Title: Thiol peroxidase labelling by the ether probe Metro-P1 in Helicobacter pylori 26695, repeat experiment

Metronidazole is a nitroimidazole prodrug activated by reduction inside the bacterium to species that covalently modify proteins. Metro-P1 is an alkyne-tagged ether analogue. Live H. pylori cells were treated with Metro-P1 or solvent, and probe-labelled proteins were clicked to biotin azide, enriched on avidin beads and quantified by label-free mass spectrometry.

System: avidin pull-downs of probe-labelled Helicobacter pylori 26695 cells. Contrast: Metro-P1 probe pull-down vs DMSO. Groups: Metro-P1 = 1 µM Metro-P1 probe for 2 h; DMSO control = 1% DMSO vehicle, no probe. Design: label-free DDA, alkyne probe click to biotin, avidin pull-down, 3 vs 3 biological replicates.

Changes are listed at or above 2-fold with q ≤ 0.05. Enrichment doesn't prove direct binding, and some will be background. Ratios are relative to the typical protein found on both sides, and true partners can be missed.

Of 770 proteins tested, 1 was enriched.

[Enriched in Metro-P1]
gene	protein	factor	consistent_replicates
tpx	Thiol peroxidase	2.2-fold	3/3

Thiol peroxidase, a thioredoxin-dependent peroxide scavenger, stands out as enriched by this probe.